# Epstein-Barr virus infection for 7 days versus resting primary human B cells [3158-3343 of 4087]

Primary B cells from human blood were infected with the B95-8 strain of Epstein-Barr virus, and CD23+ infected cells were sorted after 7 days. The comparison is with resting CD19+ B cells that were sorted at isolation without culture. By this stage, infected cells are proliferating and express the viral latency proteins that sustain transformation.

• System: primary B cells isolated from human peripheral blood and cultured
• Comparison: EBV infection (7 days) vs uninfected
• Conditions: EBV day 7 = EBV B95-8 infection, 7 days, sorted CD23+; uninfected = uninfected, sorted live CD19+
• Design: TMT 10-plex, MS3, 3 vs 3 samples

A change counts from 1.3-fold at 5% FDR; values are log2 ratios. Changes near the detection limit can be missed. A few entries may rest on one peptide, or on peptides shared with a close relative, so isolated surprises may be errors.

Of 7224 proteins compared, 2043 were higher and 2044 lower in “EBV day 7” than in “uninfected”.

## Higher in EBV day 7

| gene | protein name | log2 ratio | same direction in |
| --- | --- | --- | --- |
| BPNT2 | Golgi-resident adenosine 3',5'-bisphosphate 3'-phosphatase | +0.6 | 2/2 |
| RPL37A | Large ribosomal subunit protein eL43 | +0.6 | 3/3 |
| DCAF10 | DDB1- and CUL4-associated factor 10 | +0.6 | 3/3 |
| MPHOSPH10 | U3 small nucleolar ribonucleoprotein protein MPP10 | +0.6 | 3/3 |
| ZNF217 | Zinc finger protein 217 | +0.6 | 3/3 |
| MTDH | Protein LYRIC | +0.6 | 3/3 |
| KLC2 | Kinesin light chain 2 | +0.6 | 3/3 |
| TXNL1 | Thioredoxin-like protein 1 | +0.6 | 3/3 |
| TCP11L1 | T-complex protein 11-like protein 1 | +0.6 | 3/3 |
| PUM3 | Pumilio homolog 3 | +0.6 | 3/3 |
| RHPN2 | Rhophilin-2 | +0.6 | 3/3 |
| USP15 | Ubiquitin carboxyl-terminal hydrolase 15 | +0.6 | 3/3 |
| RPL27A | Large ribosomal subunit protein uL15 | +0.6 | 3/3 |
| NAA50 | N-alpha-acetyltransferase 50 | +0.6 | 3/3 |
| TOMM40 | Mitochondrial import receptor subunit TOM40 homolog | +0.6 | 3/3 |
| GARS1 | Glycine--tRNA ligase | +0.6 | 3/3 |
| IPO7 | Importin-7 | +0.6 | 3/3 |
| MRPL1 | Large ribosomal subunit protein uL1m | +0.6 | 3/3 |
| POLR1C | DNA-directed RNA polymerases I and III subunit RPAC1 | +0.6 | 3/3 |
| PEG10 | Retrotransposon-derived protein PEG10 | +0.6 | 2/2 |
| PAPSS1 | Bifunctional 3'-phosphoadenosine 5'-phosphosulfate synthase 1 | +0.6 | 3/3 |
| NEPRO | Nucleolus and neural progenitor protein | +0.6 | 3/3 |
| UTP3 | Something about silencing protein 10 | +0.6 | 3/3 |
| DDX60L | Probable ATP-dependent RNA helicase DDX60-like | +0.6 | 3/3 |
| RPS23 | Small ribosomal subunit protein uS12 | +0.6 | 3/3 |
| YWHAH | 14-3-3 protein eta | +0.6 | 3/3 |
| COIL | Coilin | +0.6 | 3/3 |
| NAA25 | N-alpha-acetyltransferase 25, NatB auxiliary subunit | +0.6 | 3/3 |
| YARS1 | Tyrosine--tRNA ligase, cytoplasmic | +0.6 | 3/3 |
| CIAPIN1 | Anamorsin | +0.6 | 3/3 |
| URB2 | Unhealthy ribosome biogenesis protein 2 homolog | +0.6 | 3/3 |
| UTP4 | U3 small nucleolar RNA-associated protein 4 homolog | +0.6 | 3/3 |
| APOL3 | Apolipoprotein L3 | +0.6 | 3/3 |
| TRIAP1 | TP53-regulated inhibitor of apoptosis 1 | +0.6 | 3/3 |
| RPLP2 | Large ribosomal subunit protein P2 | +0.6 | 3/3 |
| PTCD3 | Small ribosomal subunit protein mS39 | +0.6 | 3/3 |
| MRPL24 | Large ribosomal subunit protein uL24m | +0.6 | 3/3 |
| HNRNPAB | Heterogeneous nuclear ribonucleoprotein A/B | +0.6 | 3/3 |
| NAA15 | N-alpha-acetyltransferase 15, NatA auxiliary subunit | +0.6 | 3/3 |
| NOL6 | Nucleolar protein 6 | +0.6 | 3/3 |
| RPL35A | Large ribosomal subunit protein eL33 | +0.6 | 3/3 |
| ZW10 | Centromere/kinetochore protein zw10 homolog | +0.6 | 3/3 |
| DUS2 | tRNA-dihydrouridine(20) synthase [NAD(P)+]-like | +0.6 | 3/3 |
| MRPS30 | Large ribosomal subunit protein mL65 | +0.6 | 3/3 |
| EMC1 | ER membrane protein complex subunit 1 | +0.6 | 3/3 |
| DDX50 | ATP-dependent RNA helicase DDX50 | +0.6 | 3/3 |
| E2F4 | Transcription factor E2F4 | +0.6 | 3/3 |
| DNAJB12 | DnaJ homolog subfamily B member 12 | +0.6 | 3/3 |
| RBFA | Putative ribosome-binding factor A, mitochondrial | +0.6 | 3/3 |
| UBL7 | Ubiquitin-like protein 7 | +0.6 | 3/3 |
| C18orf32 | UPF0729 protein C18orf32 | +0.6 | 3/3 |
| CHD1 | Chromodomain-helicase-DNA-binding protein 1 | +0.6 | 3/3 |
| PDIA4 | Protein disulfide-isomerase A4 | +0.6 | 3/3 |
| BET1L | BET1-like protein | +0.6 | 3/3 |
| METTL1 | tRNA (guanine-N(7)-)-methyltransferase | +0.6 | 3/3 |
| ENO3 | Beta-enolase | +0.6 | 3/3 |
| MTG2 | Mitochondrial ribosome-associated GTPase 2 | +0.6 | 3/3 |
| KIAA0930 | Uncharacterized protein KIAA0930 | +0.6 | 3/3 |
| AKAP5 | A-kinase anchor protein 5 | +0.6 | 2/2 |
| EPRS1 | Bifunctional glutamate/proline--tRNA ligase | +0.6 | 3/3 |
| ASCC3 | Activating signal cointegrator 1 complex subunit 3 | +0.6 | 3/3 |
| FAU | Ubiquitin-like FUBI-ribosomal protein eS30 fusion protein | +0.6 | 3/3 |
| FKBP8 | Peptidyl-prolyl cis-trans isomerase FKBP8 | +0.6 | 3/3 |
| RPL32 | Large ribosomal subunit protein eL32 | +0.6 | 3/3 |
| DHX34 | Probable ATP-dependent RNA helicase DHX34 | +0.6 | 3/3 |
| TTC9C | Tetratricopeptide repeat protein 9C | +0.6 | 3/3 |
| MAK16 | Protein MAK16 homolog | +0.6 | 3/3 |
| RPS3 | Small ribosomal subunit protein uS3 | +0.6 | 3/3 |
| SGTB | Small glutamine-rich tetratricopeptide repeat-containing protein beta | +0.6 | 3/3 |
| CHD7 | Chromodomain-helicase-DNA-binding protein 7 | +0.6 | 3/3 |
| NOP53 | Ribosome biogenesis protein NOP53 | +0.6 | 3/3 |
| DOK3 | Docking protein 3 | +0.6 | 3/3 |
| UBE2K | Ubiquitin-conjugating enzyme E2 K | +0.6 | 3/3 |
| DUSP23 | Dual specificity protein phosphatase 23 | +0.6 | 3/3 |
| CDK5 | Cyclin-dependent kinase 5 | +0.6 | 3/3 |
| IBTK | Inhibitor of Bruton tyrosine kinase | +0.6 | 3/3 |
| EEF1G | Elongation factor 1-gamma | +0.6 | 3/3 |
| SRP68 | Signal recognition particle subunit SRP68 | +0.6 | 3/3 |
| CTH | Cystathionine gamma-lyase | +0.6 | 3/3 |
| ASCC2 | Activating signal cointegrator 1 complex subunit 2 | +0.6 | 3/3 |
| CMPK2 | UMP-CMP kinase 2, mitochondrial | +0.6 | 3/3 |
| RFC1 | Replication factor C subunit 1 | +0.6 | 3/3 |
| ASPHD2 | Aspartate beta-hydroxylase domain-containing protein 2 | +0.6 | 3/3 |
| MED27 | Mediator of RNA polymerase II transcription subunit 27 | +0.6 | 3/3 |
| R3HDM1 | R3H domain-containing protein 1 | +0.6 | 3/3 |
| SEL1L | Protein sel-1 homolog 1 | +0.6 | 3/3 |
| MRPL47 | Large ribosomal subunit protein uL29m | +0.6 | 3/3 |
| RTTN | Rotatin | +0.6 | 3/3 |
| ELOB | Elongin-B | +0.6 | 3/3 |
| SCP2 | Sterol carrier protein 2 | +0.6 | 3/3 |
| FEN1 | Flap endonuclease 1 | +0.6 | 3/3 |
| PDCL3 | Phosducin-like protein 3 | +0.6 | 3/3 |
| ZYX | Zyxin | +0.6 | 3/3 |

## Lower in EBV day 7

| symbol | description | log2 ratio | same direction in |
| --- | --- | --- | --- |
| RALY | RNA-binding protein Raly | -0.6 | 3/3 |
| NDUFB5 | NADH dehydrogenase [ubiquinone] 1 beta subcomplex subunit 5, mitochondrial | -0.6 | 3/3 |
| ZMAT2 | Zinc finger matrin-type protein 2 | -0.6 | 3/3 |
| TRAPPC8 | Trafficking protein particle complex subunit 8 | -0.6 | 3/3 |
| DNM2 | Dynamin-2 | -0.6 | 3/3 |
| MCRS1 | Microspherule protein 1 | -0.6 | 3/3 |
| E4F1 | Transcription factor E4F1 | -0.6 | 3/3 |
| SP100 | Nuclear autoantigen Sp-100 | -0.6 | 3/3 |
| MPI | Mannose-6-phosphate isomerase | -0.6 | 3/3 |
| SNAP23 | Synaptosomal-associated protein 23 | -0.6 | 3/3 |
| STXBP5 | Syntaxin-binding protein 5 | -0.6 | 3/3 |
| FLNA | Filamin-A | -0.6 | 3/3 |
| FAM76A | Protein FAM76A | -0.6 | 3/3 |
| SLC35F6 | Solute carrier family 35 member F6 | -0.6 | 3/3 |
| ACTR1A | Alpha-centractin | -0.6 | 3/3 |
| TBL1XR1 | F-box-like/WD repeat-containing protein TBL1XR1 | -0.6 | 3/3 |
| NCOA5 | Nuclear receptor coactivator 5 | -0.6 | 3/3 |
| SIRT5 | NAD-dependent protein deacylase sirtuin-5, mitochondrial | -0.6 | 3/3 |
| DPYD | Dihydropyrimidine dehydrogenase [NADP(+)] | -0.6 | 3/3 |
| HNRNPUL1 | Heterogeneous nuclear ribonucleoprotein U-like protein 1 | -0.6 | 3/3 |
| RNF169 | E3 ubiquitin-protein ligase RNF169 | -0.6 | 3/3 |
| ZNF830 | Zinc finger protein 830 | -0.6 | 3/3 |
| NLRP1 | NACHT, LRR and PYD domains-containing protein 1 | -0.6 | 3/3 |
| SARS1 | Serine--tRNA ligase, cytoplasmic | -0.6 | 3/3 |
| PNPLA6 | Patatin-like phospholipase domain-containing protein 6 | -0.6 | 3/3 |
| TMX3 | Protein disulfide-isomerase TMX3 | -0.6 | 3/3 |
| NDUFB3 | NADH dehydrogenase [ubiquinone] 1 beta subcomplex subunit 3 | -0.6 | 3/3 |
| PPP1CB | Serine/threonine-protein phosphatase PP1-beta catalytic subunit | -0.6 | 3/3 |
| CIC | Protein capicua homolog | -0.6 | 3/3 |
| VAMP7 | Vesicle-associated membrane protein 7 | -0.6 | 3/3 |
| HNRNPA0 | Heterogeneous nuclear ribonucleoprotein A0 | -0.6 | 3/3 |
| ATG5 | Autophagy protein 5 | -0.6 | 3/3 |
| BPNT1 | 3'(2'),5'-bisphosphate nucleotidase 1 | -0.6 | 3/3 |
| PPP1R11 | E3 ubiquitin-protein ligase PPP1R11 | -0.6 | 3/3 |
| SRSF10 | Serine/arginine-rich splicing factor 10 | -0.6 | 3/3 |
| PHF11 | PHD finger protein 11 | -0.6 | 3/3 |
| LETMD1 | LETM1 domain-containing protein 1 | -0.6 | 2/2 |
| RNPEP | Aminopeptidase B | -0.6 | 3/3 |
| ACADS | Short-chain specific acyl-CoA dehydrogenase, mitochondrial | -0.6 | 3/3 |
| COX6B1 | Cytochrome c oxidase subunit 6B1 | -0.6 | 3/3 |
| HSD17B10 | 3-hydroxyacyl-CoA dehydrogenase type-2 | -0.6 | 3/3 |
| SHOC2 | Leucine-rich repeat protein SHOC-2 | -0.6 | 3/3 |
| RNF41 | E3 ubiquitin-protein ligase NRDP1 | -0.6 | 2/2 |
| MOB1B | MOB kinase activator 1B | -0.6 | 3/3 |
| SRI | Sorcin | -0.6 | 3/3 |
| MYO18A | Unconventional myosin-XVIIIa | -0.6 | 3/3 |
| SRP9 | Signal recognition particle 9 kDa protein | -0.6 | 3/3 |
| CSNK1G3 | Casein kinase I isoform gamma-3 | -0.6 | 3/3 |
| NCBP1 | Nuclear cap-binding protein subunit 1 | -0.6 | 3/3 |
| CRYZL1 | Quinone oxidoreductase-like protein 1 | -0.6 | 3/3 |
| SMC3 | Structural maintenance of chromosomes protein 3 | -0.6 | 3/3 |
| UBE2V1 | Ubiquitin-conjugating enzyme E2 variant 1 | -0.6 | 3/3 |
| HADHA | Trifunctional enzyme subunit alpha, mitochondrial | -0.6 | 3/3 |
| MBOAT7 | Membrane-bound acylglycerophosphatidylinositol O-acyltransferase MBOAT7 | -0.6 | 3/3 |
| GRK2 | Beta-adrenergic receptor kinase 1 | -0.6 | 3/3 |
| EXOC5 | Exocyst complex component 5 | -0.6 | 3/3 |
| STX5 | Syntaxin-5 | -0.6 | 3/3 |
| TMC6 | Transmembrane channel-like protein 6 | -0.6 | 3/3 |
| WDFY4 | WD repeat- and FYVE domain-containing protein 4 | -0.6 | 3/3 |
| FGGY | FGGY carbohydrate kinase domain-containing protein | -0.6 | 3/3 |
| ZFP64 | Zinc finger protein 64 | -0.6 | 3/3 |
| TDRKH | Tudor and KH domain-containing protein | -0.6 | 3/3 |
| PARK7 | Parkinson disease protein 7 | -0.6 | 3/3 |
| HIVEP1 | Zinc finger protein 40 | -0.6 | 3/3 |
| XRCC6 | X-ray repair cross-complementing protein 6 | -0.6 | 3/3 |
| PBX3 | Pre-B-cell leukemia transcription factor 3 | -0.6 | 3/3 |
| ATP5F1A | ATP synthase F(1) complex subunit alpha, mitochondrial | -0.6 | 3/3 |
| RIGI | Antiviral innate immune response receptor RIG-I | -0.6 | 3/3 |
| BABAM1 | BRISC and BRCA1-A complex member 1 | -0.6 | 3/3 |
| PHF10 | PHD finger protein 10 | -0.6 | 3/3 |
| NDUFS6 | NADH dehydrogenase [ubiquinone] iron-sulfur protein 6, mitochondrial | -0.6 | 3/3 |
| FOXJ2 | Forkhead box protein J2 | -0.6 | 3/3 |
| PCGF5 | Polycomb group RING finger protein 5 | -0.5 | 3/3 |
| NDUFS4 | NADH dehydrogenase [ubiquinone] iron-sulfur protein 4, mitochondrial | -0.5 | 3/3 |
| IKBKG | NF-kappa-B essential modulator | -0.5 | 3/3 |
| CYLD | Ubiquitin carboxyl-terminal hydrolase CYLD | -0.5 | 3/3 |
| RAB11FIP4 | Rab11 family-interacting protein 4 | -0.5 | 2/2 |
| ARHGEF6 | Rho guanine nucleotide exchange factor 6 | -0.5 | 3/3 |
| METTL16 | RNA N(6)-adenosine-methyltransferase METTL16 | -0.5 | 3/3 |
| CDK17 | Cyclin-dependent kinase 17 | -0.5 | 3/3 |
| CBX4 | E3 SUMO-protein ligase CBX4 | -0.5 | 3/3 |
| ZFYVE26 | Zinc finger FYVE domain-containing protein 26 | -0.5 | 3/3 |
| PIK3C2B | Phosphatidylinositol 4-phosphate 3-kinase C2 domain-containing subunit beta | -0.5 | 3/3 |
| LRCH1 | Leucine-rich repeat and calponin homology domain-containing protein 1 | -0.5 | 3/3 |
| GDI2 | Rab GDP dissociation inhibitor beta | -0.5 | 3/3 |
| WASHC2A | WASH complex subunit 2A | -0.5 | 3/3 |
| PTRHD1 | Putative peptidyl-tRNA hydrolase PTRHD1 | -0.5 | 3/3 |
| NEDD9 | Enhancer of filamentation 1 | -0.5 | 3/3 |
| CD44 | CD44 antigen | -0.5 | 3/3 |
| GNPDA1 | Glucosamine-6-phosphate deaminase 1 | -0.5 | 3/3 |
| AGO2 | Protein argonaute-2 | -0.5 | 3/3 |
| VCPIP1 | Deubiquitinating protein VCPIP1 | -0.5 | 3/3 |
| NUBP1 | Cytosolic Fe-S cluster assembly factor NUBP1 | -0.5 | 3/3 |